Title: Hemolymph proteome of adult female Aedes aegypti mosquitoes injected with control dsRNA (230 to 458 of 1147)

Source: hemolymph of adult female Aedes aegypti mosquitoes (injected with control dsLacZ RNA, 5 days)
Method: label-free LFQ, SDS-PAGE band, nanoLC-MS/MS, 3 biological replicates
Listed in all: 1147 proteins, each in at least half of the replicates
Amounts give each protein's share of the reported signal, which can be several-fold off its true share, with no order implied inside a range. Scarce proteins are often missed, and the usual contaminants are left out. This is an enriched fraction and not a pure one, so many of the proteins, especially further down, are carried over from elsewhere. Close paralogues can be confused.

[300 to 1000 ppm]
AAEL000405, odd Oz protein
AAEL000545, unspecified product
AAEL000556, C-Type Lectin (CTL25)
AAEL000563, C-type lectin mosGCTL-1
AAEL000575, apyrase, putative
AAEL000703, glycogen phosphorylase
AAEL001194, fatty acid synthase
AAEL001287, unspecified product
AAEL001759, 40S ribosomal protein S9
AAEL001844, zinc carboxypeptidase
AAEL002288, serine protease
AAEL002542, Triosephosphate isomerase
AAEL002590, serine protease, putative
AAEL002606, odorant binding protein OBP35
AAEL002665, matrix metalloproteinase
AAEL002851, Tubulin beta chain
AAEL003396, 60S ribosomal protein L32
AAEL003803, unspecified product
AAEL003881, ubiquitin, putative
AAEL004120, Niemann-Pick Type C-2, putative
AAEL004297, ATP-citrate synthase
AAEL004342, odorant binding protein OBP18
AAEL004434, transketolase
AAEL004661, Beta-hexosaminidase
AAEL004931, beta-hexosaminidase b
AAEL005336, d-3-phosphoglycerate dehydrogenase
AAEL005792, Clip-Domain Serine Protease family E. Protease homologue.
AAEL006027, lipase
AAEL006070, Phosphoglycerate mutase
AAEL006131, GD_N domain-containing protein
AAEL006151, serine protease, putative
AAEL006161, Clip-Domain Serine Protease family B
AAEL006169, Lysosomal aspartic protease Precursor (EC 3.4.23.-)
AAEL006485, inosine-uridine preferring nucleoside hydrolase
AAEL006535, unspecified product
AAEL006885, 14-3-3 protein zeta
AAEL006928, dihydrolipoamide dehydrogenase
AAEL006964, unspecified product
AAEL007306, alpha-actinin
AAEL007707, malate dehydrogenase
AAEL007804, semaphorin
AAEL008757, Carboxylic ester hydrolase
AAEL009093, crumbs
AAEL009637, cathepsin b
AAEL009695, unspecified product
AAEL009722, clip-domain serine protease, putative
AAEL010228, Salivary IL-4-inducing protein
AAEL010235, 30 kDa salivary gland allergen Aed a 3 Precursor (Allergen Aed a 3)
AAEL010773, Clip-Domain Serine Protease family E. Protease homologue.
AAEL010777, thioredoxin (TRX), putative
AAEL010850, troponin i
AAEL011658, plasma glutamate carboxypeptidase
AAEL011740, unspecified product
AAEL011797, venom allergen
AAEL012207, myosin light chain 1,
AAEL012255, leucine-rich immune protein (Short)
AAEL012341, lysosomal acid lipase, putative
AAEL012577, DUF4789 domain-containing protein
AAEL012994, Glucose-6-phosphate isomerase
AAEL013327, unspecified product
AAEL013857, unspecified product
AAEL013885, unspecified product
AAEL014014, ornithine cyclodeaminase
AAEL014349, Clip-Domain Serine Protease family B.
AAEL014551, triacylglycerol lipase, pancreatic
AAEL014843, heat shock protein
AAEL014909, DUF4789 domain-containing protein
AAEL017499, unspecified product
AAEL018109, unspecified product
AAEL018347, Clip-domain serine protease, family E
AAEL019536, unspecified product
AAEL019549, unspecified product
AAEL019564, unspecified product
AAEL019579, unspecified product
AAEL019650, unspecified product
AAEL019853, unspecified product
AAEL019861, unspecified product
AAEL019935, unspecified product
AAEL020706, unspecified product
AAEL023294, unspecified product
AAEL024844, unspecified product
AAEL025319, unspecified product
AAEL026278, unspecified product
AAEL026787, unspecified product
AAEL026876, Clip-Domain Serine Protease family C
AAEL027045, SCP domain-containing protein
AAEL027513, unspecified product
AGT, Alanine--glyoxylate aminotransferase
CTL16, C-type lectin 16
SRPN25, FXa-directed anticoagulant

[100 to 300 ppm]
AAEL000143, unspecified product
AAEL000176, unspecified product
AAEL000200, unspecified product
AAEL000271, gamma-glutamyl hydrolase
AAEL000492, Histone H3
AAEL000530, Carboxylic ester hydrolase
AAEL000641, protein disulfide isomerase
AAEL000667, alpha-amylase
AAEL000746, NADP-specific isocitrate dehydrogenase
AAEL000758, ubiquitin-activating enzyme E1
AAEL000759, gamma-glutamylcysteine synthetase, putative
AAEL000760, Clip-Domain Serine Protease family B.
AAEL000786, Laminin IV type A domain-containing protein
AAEL000860, unspecified product
AAEL000918, Carboxylic ester hydrolase
AAEL001005, calreticulin
AAEL001061, glutathione S-transferase (GSTD1)
AAEL001077, Clip-Domain Serine Protease family B. Protease homologue.
AAEL001163, Macroglobulin/complement
AAEL001394, unspecified product
AAEL001840, zinc carboxypeptidase
AAEL001882, unspecified product
AAEL002141, endothelin-converting enzyme
AAEL002417, troponin t, invertebrate
AAEL002524, C-type lectin mosGCTL-7
AAEL002565, titin
AAEL002572, myosin regulatory light chain 2 (mlc-2)
AAEL002848, tubulin beta chain
AAEL002880, unspecified product
AAEL002886, thioredoxin reductase
AAEL003193, inorganic pyrophosphatase
AAEL003347, CRAL/TRIO domain-containing protein
AAEL003393, ATP synthase beta subunit
AAEL003457, unspecified product
AAEL003631, Clip-Domain Serine Protease family B.
AAEL003656, unspecified product
AAEL003766, unspecified product
AAEL003934, unspecified product
AAEL004096, aldo-keto reductase
AAEL004335, secreted ferritin G subunit precursor, putative
AAEL004500, eukaryotic translation elongation factor
AAEL004580, beta-galactosidase
AAEL004672, unspecified product
AAEL004809, unspecified product
AAEL004957, unspecified product
AAEL005200, unspecified product
AAEL005401, unspecified product
AAEL005431, Clip-Domain Serine Protease family B.
AAEL005515, heterogeneous nuclear ribonucleoprotein
AAEL005753, serine protease
AAEL005790, malic enzyme
AAEL005861, vacuolar sorting protein (vps)
AAEL005931, 6-phosphogluconate dehydrogenase
AAEL005997, allergen, putative
AAEL006168, Clip-Domain Serine Protease family B.
AAEL006248, p37NB protein, putative
AAEL006389, cathepsin l
AAEL006833, succinyl-CoA synthetase small subunit, putative
AAEL006836, dihydropteridine reductase
AAEL006909, unspecified product
AAEL007023, estradiol 17 beta-dehydrogenase
AAEL007102, trypsin, putative
AAEL007106, serine protease, putative
AAEL007281, stretchin-mlck
AAEL007597, Clip-Domain Serine Protease family C
AAEL007626, Gram-Negative Binding Protein (GNBP) or Beta-1 3-Glucan Binding Protein (BGBP).
AAEL007839, beta-hexosaminidase
AAEL007883, fk506-binding protein
AAEL007889, F-spondin
AAEL007969, serine protease
AAEL008166, malate dehydrogenase
AAEL008274, VWFC domain-containing protein
AAEL008341, Adenosylhomocysteinase
AAEL008658, leucine-rich immune protein (TM)
AAEL008817, hexamerin 2 beta
AAEL009045, amine oxidase
AAEL009151, 40S ribosomal protein S15a
AAEL009192, Class A Scavenger Receptor (SRCR domain) with Serine Protease domain.
AAEL009496, 40S ribosomal protein S7
AAEL009669, unspecified product
AAEL010132, leucine-rich immune protein (Long)
AAEL010590, aldose-1-epimerase
AAEL010602, starch branching enzyme ii
AAEL010756, 40S ribosomal protein S19
AAEL011116, 14-3-3 protein sigma, gamma, zeta, beta/alpha
AAEL011263, phosphatidylethanolamine-binding protein
AAEL011288, elongation factor 1 gamma
AAEL011302, Annexin
AAEL011408, C-Type Lectin (CTL21)
AAEL011414, high mobility group non-histone protein, putative
AAEL011728, unspecified product
AAEL011746, succinyl-CoA ligase beta subunit
AAEL011798, allergen, putative
AAEL011973, fumarylacetoacetate hydrolase
AAEL012064, Niemann-Pick Type C-2, putative
AAEL012175, ATP synthase alpha subunit mitochondrial
AAEL012217, protease m1 zinc metalloprotease
AAEL012578, Phosphoserine aminotransferase
AAEL012579, Aspartate aminotransferase
AAEL012827, endoplasmin
AAEL012897, aconitase, mitochondrial
AAEL013359, DEAD box ATP-dependent RNA helicase
AAEL013413, Vitamin K-dependent protein C precursor, putative
AAEL013757, hexamerin 2 beta
AAEL014141, Serine Protease Inhibitor (serpin) likely cleavage at S/M.
AAEL014382, C-Type Lectin (CTL) - mannose binding.
AAEL014516, metalloproteinase, putative
AAEL014719, inosine-uridine preferring nucleoside hydrolase
AAEL014761, unspecified product
AAEL015065, spectrin
AAEL015113, prophenoloxidase
AAEL015151, acid phosphatase
AAEL015304, unspecified product
AAEL015450, ribonuclease UK114, putative
AAEL015465, clip-domain serine protease, putative
AAEL015527, unspecified product
AAEL017132, C-Type Lysozyme (Lys-C).
AAEL017302, unspecified product
AAEL019408, 2-Cys thioredoxin peroxidase
AAEL019449, unspecified product
AAEL019565, unspecified product
AAEL019604, unspecified product
AAEL019781, unspecified product
AAEL019903, unspecified product
AAEL019953, unspecified product
AAEL020447, 40S ribosomal protein S20
AAEL020822, unspecified product
AAEL021128, unspecified product
AAEL021886, unspecified product
AAEL022913, unspecified product
AAEL024332, unspecified product
AAEL025082, Peptidyl-prolyl cis-trans isomerase
AAEL026364, unspecified product
AAEL026922, unspecified product
AAEL027199, unspecified product
AAEL027364, unspecified product
AAEL028021, unspecified product
AAEL029034, unspecified product
ACT-1, Actin-1